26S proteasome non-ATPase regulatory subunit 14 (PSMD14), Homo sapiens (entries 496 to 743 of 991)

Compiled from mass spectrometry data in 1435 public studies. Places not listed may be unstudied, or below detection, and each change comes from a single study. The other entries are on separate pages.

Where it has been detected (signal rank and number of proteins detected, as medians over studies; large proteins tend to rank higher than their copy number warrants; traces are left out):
• Expi293F cells [rank 1000 of 3400 (1 study)]
• NUGC cells [rank 840 of 2200 (1 study)]
• tumor-associated macrophages [rank 1200 of 4700 (2 studies, 890 to 1500)]
• WI-38 cells [rank 880 of 2500 (1 study)]
• iPSC-derived macrophages [rank 1200 of 4500 (4 studies, 870 to 1300)]
• SK-N-SH cells [rank 1000 of 3300 (1 study)]
• coronary artery smooth muscle cells [rank 1100 of 3600 (2 studies, 1000 to 1100)]
• PNT1A cells [rank 1300 of 5300 (1 study)]
• circulating osteoprogenitor cells [rank 950 of 2900 (1 study)]
• retina [rank 1100 of 4100 (2 studies, 1100 to 1200)]
• iPSC-derived neural stem cells [rank 690 of 1500 (1 study)]
• CD8+ T cells [rank 920 of 2600 (3 studies, 420 to 950)]
• bone marrow leukemic blasts [rank 830 of 2200 (1 study)]
• QH cells [rank 1100 of 3500 (1 study)]
• SD-1 cells [rank 1400 of 5700 (1 study)]
• left ventricle myocardium [rank 940 of 2700 (2 studies, 730 to 1100)]
• CD34+ bone marrow cells [rank 1100 of 4100 (1 study)]
• glomerulus [rank 940 of 2700 (2 studies, 890 to 980)]
• left ventricle [rank 1300 of 5000 (5 studies, 770 to 2300)]
• testis [rank 1100 of 3900 (2 studies, 960 to 1300)]
• primary hepatocytes [rank 1300 of 4900 (3 studies, 880 to 1300)]
• A549-ACE2 cells [rank 1400 of 5700 (3 studies, 990 to 1700)]
• bladder cancer cell lines [rank 1300 of 4900 (1 study)]
• H292 cells [rank 740 of 1700 (1 study)]
• JJN-3 cells [rank 1700 of 8400 (1 study)]
• ML-2 cells [rank 1400 of 5800 (1 study)]
• SCaBER cells [rank 1300 of 5400 (1 study)]
• GP2d cells [rank 1400 of 6200 (1 study)]
• mesenchymal stem cells [rank 1300 of 4800 (4 studies, 940 to 1700)]
• Patu-T cells [rank 960 of 2800 (1 study)]
• keratinocytes [rank 1200 of 4100 (6 studies, 590 to 1500)]
• AsPC-1 cells [rank 1200 of 4000 (3 studies, 600 to 1300)]
• myotubes [rank 920 of 2500 (3 studies, 740 to 1200)]
• luminal progenitor cells [rank 1400 of 5800 (1 study)]
• myocardium [rank 980 of 2800 (1 study)]
• granulosa cells [rank 1200 of 4000 (4 studies, 670 to 1400)]
• retinal pigment epithelium [rank 1600 of 7100 (1 study)]
• cortical neurons [rank 860 of 2200 (1 study)]
• skin [rank 1100 of 3400 (10 studies, middle half 620 to 1600)]
• skin-derived mast cells [rank 1200 of 4100 (1 study)]
• follicular fluid [rank 580 of 980 (1 study)]
• SET-2 cells [rank 1400 of 5900 (1 study)]
• trophoblast stem cells [rank 1300 of 5200 (2 studies, 640 to 2000)]
• cerebral cortex [rank 1400 of 5500 (5 studies, 270 to 1500)]
• alveolar type 2 epithelial cells [rank 940 of 2600 (1 study)]
• cultured adipocytes [rank 1400 of 6000 (1 study)]
• conventional CD4+ T cells [rank 1000 of 3000 (1 study)]
• mobilized peripheral blood CD34+ cells [rank 1700 of 8300 (1 study)]
• menstrual blood-derived mesenchymal stem cells [rank 670 of 1300 (1 study)]
• carotid atherosclerotic plaque [rank 1000 of 3000 (2 studies, 930 to 1100)]
• frontal cortex [rank 1100 of 3700 (4 studies, 940 to 2200)]
• OV81.2 cells [rank 1600 of 7200 (1 study)]
• UPMD2 cells [rank 1100 of 3200 (1 study)]
• SU-DIPGXIII cells [rank 960 of 2600 (1 study)]
• lung alveoli [rank 780 of 1700 (1 study)]
• OVCAR-8 cells [rank 1500 of 6000 (3 studies, 690 to 2100)]
• tumor pericytes [rank 1400 of 5600 (1 study)]
• NCI-H929 cells [rank 1700 of 8500 (1 study)]
• BE(2)-C cells [rank 1400 of 5400 (2 studies, 1200 to 1600)]
• placental villi (Homo sapiens with Zika virus) [rank 1100 of 3200 (1 study)]
• EOL-1 cells [rank 1500 of 5900 (1 study)]
• H1975 cells [rank 1000 of 3000 (1 study)]
• gastric tumor stroma [rank 750 of 1500 (1 study)]
• craniopharyngioma [rank 1100 of 3600 (1 study)]
• patient-derived glioblastoma cells [rank 1200 of 4100 (1 study)]
• SK-BR-3 cells [rank 1400 of 5600 (3 studies, 1300 to 2700)]
• WaGa cells (Homo sapiens with Merkel cell polyomavirus) [rank 1200 of 4200 (1 study)]
• Mono-Mac-6 cells [rank 1500 of 6000 (1 study)]
• mature scar [rank 720 of 1400 (1 study)]
• leukemic stem/progenitor cells [rank 1700 of 7800 (1 study)]
• PL-21 cells [rank 1500 of 5700 (1 study)]
• activated CD4+ T cells [rank 1100 of 3400 (1 study)]
• temporal cortex [rank 1300 of 4800 (2 studies, 1200 to 1500)]
• naive T cells [rank 1400 of 5400 (1 study)]
• MEG-01 cells [rank 1700 of 7300 (2 studies, 900 to 2400)]
• monocytes (Homo sapiens with Zika virus) [rank 1000 of 2800 (1 study)]
• myospheres [rank 960 of 2500 (1 study)]
• TEX cells [rank 1600 of 6800 (1 study)]
• hESC-derived organoids [rank 1600 of 7200 (1 study)]
• 3D bone model [rank 1100 of 3300 (1 study)]
• AML cells [rank 1500 of 5800 (4 studies, 640 to 2600)]
• UM-UC-3 cells [rank 1300 of 4100 (2 studies, 970 to 1500)]
• paraganglioma [rank 1100 of 3500 (1 study)]
• aortic smooth muscle cells [rank 1400 of 5300 (1 study)]
• prostate [rank 990 of 2500 (3 studies, 880 to 1700)]
• HPAF-II cells [rank 1200 of 3800 (2 studies, 1200 to 1300)]
• KG-1a cells [rank 1500 of 6000 (1 study)]
• CD8+ T cell clones [rank 1000 of 2800 (1 study)]
• meninges [rank 1000 of 2800 (2 studies, 580 to 1500)]
• thyroid gland [rank 1300 of 4100 (2 studies, 1000 to 1500)]
• CD3+ T cells [rank 1100 of 3100 (1 study)]
• A549-ACE2 cells (Homo sapiens with Severe acute respiratory syndrome-related coronavirus) [rank 1500 of 5700 (1 study)]
• UT-7 cells [rank 1500 of 5900 (1 study)]
• urinary bladder [rank 1300 of 4600 (1 study)]
• colorectal adenoma [rank 1400 of 5200 (2 studies, 700 to 2200)]
• neuroblastoma cells [rank 1200 of 3800 (1 study)]
• blood neutrophils [rank 1300 of 4000 (6 studies, 620 to 2100)]
• MRC-5 cells [rank 1400 of 4700 (2 studies, 1200 to 1600)]
• MKL-1 cells (Homo sapiens with Merkel cell polyomavirus) [rank 1200 of 3900 (1 study)]
• upper respiratory tract swabs (Homo sapiens with Severe acute respiratory syndrome coronavirus 2) [rank 690 of 1200 (1 study)]
• SKM-1 cells [rank 1500 of 6000 (1 study)]
• Hs 766T cells [rank 980 of 2400 (2 studies, 820 to 1100)]
• SUIT-2 cells [rank 960 of 2300 (2 studies, 680 to 1200)]
• A549-ACE2 cells (Homo sapiens with Severe acute respiratory syndrome coronavirus 2) [rank 1500 of 5700 (3 studies, 1000 to 1600)]
• regulatory T cells [rank 1100 of 3100 (1 study)]
• A549 cells (Homo sapiens with Severe acute respiratory syndrome coronavirus 2) [rank 1300 of 4100 (4 studies, 690 to 2300)]
• iPSC-derived neural stem cells (Homo sapiens with Zika virus) [rank 780 of 1500 (1 study)]
• HepaRG cells [rank 950 of 2200 (3 studies, 800 to 1100)]
• ME-1 cells [rank 1500 of 5800 (1 study)]
• OMM2.5 cells [rank 1200 of 3400 (1 study)]
• HFFF-TERT fibroblasts (Homo sapiens with human cytomegalovirus) [rank 1500 of 5800 (1 study)]
• HEL92.1.7 cells [rank 1600 of 5800 (1 study)]
• HK-2 cells (Homo sapiens with Severe acute respiratory syndrome coronavirus 2) [rank 1300 of 4300 (1 study)]
• CFPAC-1 cells [rank 950 of 2200 (2 studies, 720 to 1200)]
• glioblastoma primary cells [rank 1100 of 3200 (1 study)]
• liver [rank 1400 of 4700 (21 studies, middle half 1200 to 1500)]
• 22Rv1 cells [rank 1500 of 5100 (9 studies, middle half 1200 to 1900)]
• endometrial stromal cells [rank 730 of 1300 (1 study)]
• MM6 cells [rank 1600 of 5900 (1 study)]
• placental villi [rank 1200 of 3200 (1 study)]
• nasal epithelium ALI culture (Homo sapiens with Severe acute respiratory syndrome coronavirus 2) [rank 1300 of 4300 (1 study)]
• nasal epithelium ALI culture [rank 1300 of 4300 (1 study)]
• skeletal muscle [rank 1000 of 2600 (12 studies, middle half 860 to 1200)]
• stem cell-derived cardiomyocyte aggregates [rank 1300 of 4000 (1 study)]
• middle temporal gyrus [rank 1200 of 3200 (1 study)]
• CD4+ T cells [rank 1500 of 5200 (4 studies, 1000 to 2100)]
• pancreatic neuroendocrine neoplasm [rank 1700 of 7000 (1 study)]
• GSC456 glioblastoma stem cells [rank 1700 of 7000 (1 study)]
• giant cell tumor of bone cells [rank 1700 of 7000 (1 study)]
• differentiated SH-SY5Y cells [rank 750 of 1300 (1 study)]
• fibroblasts (Homo sapiens with Murine respirovirus) [rank 1800 of 7300 (1 study)]
• heart [rank 1100 of 2800 (5 studies, 800 to 2100)]
• SGBS preadipocytes [rank 1100 of 2600 (1 study)]
• patient-derived tumoroids [rank 1700 of 6600 (1 study)]
• Capan-2 cells [rank 1000 of 2400 (3 studies, 790 to 1300)]
• ReN-derived astrocytes [rank 1000 of 2300 (1 study)]
• ovarian carcinoma [rank 1400 of 4400 (1 study)]
• RD cells (Homo sapiens with Enterovirus A71) [rank 1100 of 2600 (1 study)]
• KBM-7 cells [rank 1800 of 7500 (1 study)]
• PLB-985 cells [rank 1600 of 5900 (1 study)]
• interventricular septum [rank 1600 of 5400 (1 study)]
• blood platelets [rank 1100 of 2600 (4 studies, 680 to 1200)]
• iPSC-derived cardioids [rank 1400 of 4600 (1 study)]
• HFE cells [rank 870 of 1700 (1 study)]
• colorectal tumor [rank 1400 of 4000 (5 studies, 1100 to 1500)]
• RS4;11 cells [rank 1600 of 5800 (1 study)]
• heart left ventricle [rank 1400 of 4300 (4 studies, 970 to 1500)]
• SK-N-SH cells (Homo sapiens with Severe acute respiratory syndrome coronavirus 2) [rank 1500 of 4600 (1 study)]
• tonsil [rank 1300 of 3600 (2 studies, 1100 to 1500)]
• gingival epithelial cells [rank 720 of 1100 (1 study)]
• amniotic fluid cells [rank 1100 of 2700 (1 study)]
• THP-1 cells (Homo sapiens with Mycobacterium marinum) [rank 1200 of 3100 (1 study)]
• bone marrow plasma cells [rank 1500 of 4900 (2 studies, 1500 to 1600)]
• monocyte-derived dendritic cells [rank 990 of 2100 (1 study)]
• monocytes [rank 1200 of 2900 (4 studies, 940 to 1700)]
• tumor interstitial fluid [rank 1000 of 2200 (1 study)]
• HPAC cells [rank 1100 of 2400 (3 studies, 740 to 1500)]
• OCI cells [rank 1200 of 2900 (1 study)]
• 451Lu cells [rank 1400 of 4000 (1 study)]
• pancreatic tumor [rank 1600 of 5100 (4 studies, 1100 to 1800)]
• sensorimotor cortex [rank 1200 of 3200 (1 study)]
• hepatocyte spheroids [rank 1200 of 3200 (3 studies, 1100 to 1400)]
• iPSC-derived astrocytes [rank 1800 of 6800 (4 studies, 880 to 4200)]
• HCCLM3 cells [rank 1700 of 5800 (1 study)]
• MEL202 R625G-DEG cells [rank 2000 of 7900 (1 study)]
• ovary [rank 1300 of 3600 (2 studies)]
• induced regulatory T cells [rank 1300 of 3500 (1 study)]
• nasal secretions [rank 820 of 1400 (1 study)]
• intracellular in epithelial cells (Pseudomonas aeruginosa with Homo sapiens) [rank 1400 of 4200 (1 study)]
• dental pulp stem cells [rank 1500 of 4400 (1 study)]
• fibroblastic foci [rank 990 of 2000 (2 studies, 730 to 1200)]
• colon [rank 1500 of 4400 (6 studies, 1200 to 1700)]
• liver microtissues [rank 800 of 1300 (1 study)]
• platelets [rank 1300 of 3500 (3 studies, 1300 to 1600)]
• RCC4 cells [rank 1800 of 6300 (1 study)]
• HSMM-C3 cells [rank 1400 of 4100 (1 study)]
• HPDE cells [rank 1100 of 2500 (1 study)]
• temporal artery [rank 1400 of 4200 (1 study)]
• anus [rank 1100 of 2600 (1 study)]
• adipose tissue mast cells [rank 1200 of 3000 (1 study)]
• brain [rank 1600 of 5100 (3 studies, 1100 to 3000)]
• epidermis [rank 1100 of 2400 (2 studies, 710 to 1500)]
• EBC-1 cells [rank 1600 of 5000 (2 studies, 1400 to 1800)]
• osteosarcoma cells [rank 1900 of 7100 (1 study)]
• HGEK-16 gingival keratinocytes (Homo sapiens with Aggregatibacter aphrophilus) [rank 1300 of 3300 (1 study)]
• high-grade glioma [rank 1300 of 3500 (2 studies, 1000 to 1700)]
• honeycomb cyst airway [rank 1300 of 3500 (1 study)]
• intervertebral disc (Homo sapiens with Mycobacterium tuberculosis) [rank 850 of 1400 (1 study)]
• kidney organoids [rank 1400 of 3800 (2 studies, 1400 to 1500)]
• amygdala [rank 950 of 1700 (1 study)]
• PeTa cells [rank 1400 of 3700 (1 study)]
• bone marrow stromal stem cells [rank 1400 of 3700 (1 study)]
• OMM2.3 cells [rank 1300 of 3300 (1 study)]
• proximal tubular epithelial cells [rank 1900 of 6400 (1 study)]
• tear fluid [rank 1300 of 3100 (4 studies, 650 to 1700)]
• HGEK-16 gingival keratinocytes (Homo sapiens with Aggregatibacter aphrophilus with Aggregatibacter actinomycetemcomitans) [rank 1300 of 3300 (1 study)]
• SCC-25 cells [rank 1300 of 3300 (1 study)]
• skin mast cells [rank 1300 of 2900 (1 study)]
• acute myeloid leukemia cells [rank 1500 of 4300 (1 study)]
• UPMM2 cells [rank 1300 of 3000 (1 study)]
• aortic valve [rank 1500 of 3800 (1 study)]
• kidney cortex [rank 1300 of 3100 (3 studies, 290 to 2000)]
• OCI-Ly1 cells [rank 2100 of 7900 (1 study)]
• hepatocytes [rank 1400 of 3500 (7 studies, 1200 to 2200)]
• midbrain organoids [rank 1600 of 4400 (2 studies, 680 to 2500)]
• BPH1 cells [rank 950 of 1600 (1 study)]
• melanoma tumor [rank 1200 of 2700 (1 study)]
• semen [rank 1000 of 1800 (1 study)]
• Burkitt lymphoma tumor [rank 1700 of 4900 (1 study)]
• umbilical cord blood [rank 1100 of 2200 (1 study)]
• UPMM3 cells [rank 1400 of 3200 (1 study)]
• neutrophils [rank 1300 of 3100 (4 studies, 1100 to 1700)]
• H1688 cells [rank 1100 of 2200 (1 study)]
• olfactory mucosa [rank 1400 of 3300 (1 study)]
• HSC-6 cells [rank 1400 of 3200 (1 study)]
• thymus [rank 1300 of 3100 (1 study)]
• osteoblasts [rank 2000 of 7100 (1 study)]
• C3A cells [rank 1400 of 3400 (1 study)]
• CD34+ hematopoietic stem/progenitor cells [rank 2000 of 7000 (1 study)]
• pleura [rank 1800 of 5500 (1 study)]
• frontal lobe [rank 1300 of 3000 (1 study)]
• H1944 cells [rank 1300 of 2700 (1 study)]
• exocrine pancreas parenchyma [rank 1900 of 5900 (1 study)]
• pancreatic tumor epithelium [rank 1400 of 3200 (1 study)]
• thrombus [rank 1200 of 2300 (1 study)]
• BT12 cells [rank 1200 of 2400 (1 study)]
• esophageal epithelium [rank 1200 of 2500 (1 study)]
• RMG-1 cells [rank 1300 of 2500 (1 study)]
• HGEK-16 gingival keratinocytes [rank 1400 of 3100 (1 study)]
• LNCaP-abl cells [rank 1100 of 1900 (1 study)]
• epithelial cells [rank 1300 of 2900 (1 study)]
• liver sinusoidal endothelial cells [rank 2100 of 6800 (1 study)]
• HGEK-16 gingival keratinocytes (Homo sapiens with Aggregatibacter actinomycetemcomitans) [rank 1500 of 3300 (1 study)]
• esophagus [rank 1500 of 3400 (5 studies, 950 to 1700)]
• ocular surface [rank 1000 of 1600 (1 study)]
• cultured breast cell line [rank 2100 of 6900 (1 study)]
• ABC-1 cells [rank 1500 of 3300 (1 study)]
• naive B cells [rank 1500 of 3300 (2 studies, 1000 to 1900)]
• right atrial appendage [rank 1600 of 3900 (1 study)]
• breast tumor [rank 1600 of 3700 (8 studies, middle half 1000 to 1800)]
• hepatic stellate cells [rank 2100 of 6400 (1 study)]
• infected red blood cells (Plasmodium falciparum with Homo sapiens) [rank 1100 of 1900 (1 study)]
• low-density neutrophils [rank 1500 of 3200 (1 study)]
• duodenum [rank 1000 of 1500 (1 study)]
• BeWo b30 cells [rank 1700 of 4000 (1 study)]
• air-liquid interface bronchial epithelial cultures (Homo sapiens with Rhinovirus C) [rank 1100 of 1900 (1 study)]
• dermis [rank 1300 of 2500 (2 studies, 1100 to 1500)]
• IMR-32 cells [rank 1500 of 3200 (1 study)]